Calponin-like protein clik-2 (clik-2), Caenorhabditis elegans

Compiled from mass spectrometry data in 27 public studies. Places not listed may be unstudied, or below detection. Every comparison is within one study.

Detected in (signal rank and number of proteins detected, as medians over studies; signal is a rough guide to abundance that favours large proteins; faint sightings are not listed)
* whole organism; rank 410 of 3800 (7 studies, 97 to 1500)
* L4 larva; rank 430 of 3800 (2 studies, 420 to 440)
* whole animal; rank 500 of 4700 (4 studies, 390 to 1400)
* adult worm; rank 340 of 2100 (1 study)
* young adult; rank 560 of 4900 (3 studies, 420 to 650)
* whole body; rank 790 of 5200 (6 studies, 400 to 1100)
* whole worm; rank 940 of 1400 (1 study)
* gravid adult; rank 1700 of 3400 (1 study)
* dauer larva; rank 2100 of 3100 (1 study)

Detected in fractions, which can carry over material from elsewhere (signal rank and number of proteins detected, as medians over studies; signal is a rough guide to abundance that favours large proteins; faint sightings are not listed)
* larva, soluble fraction; rank 210 of 790 (1 study)
* whole-animal lysate, insoluble fraction; rank 740 of 2700 (1 study)
* whole-animal lysate, soluble fraction; rank 1100 of 4000 (1 study)

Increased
* mobility class C vs mobility class B, in single whole aged Caenorhabditis elegans worms: 2.9× (n=10)
* 200 µg/mL silica nanoparticles vs water mock control, in whole 4-day-old adult Caenorhabditis elegans EG1285 unc-47p::GFP GABAergic reporter worms: 2.4× (n=6)

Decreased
* adult day 10 vs adult day 1, in single whole adult Caenorhabditis elegans worms: 2.4× (n=10)
* adult day 5 vs adult day 1, in single whole adult Caenorhabditis elegans worms: 2.5× (n=11)
* day 6 vs day 0, wild type, in insoluble protein aggregates from Caenorhabditis elegans: 3× (n=3)
* added Sip1 vs no added chaperone, in insoluble fraction of lysate from non-synchronized hsp-17 deletion Caenorhabditis elegans heated at 37 °C: 2.7× (n=4)
* day 15 vs day 1 of adulthood, wild type, in whole adult C. elegans worms: 1.7× (n=4)
* adult day 12 vs adult day 2, both control RNAi, in whole adult Caenorhabditis elegans worms fed E. coli HT115: 1.5× (n=5)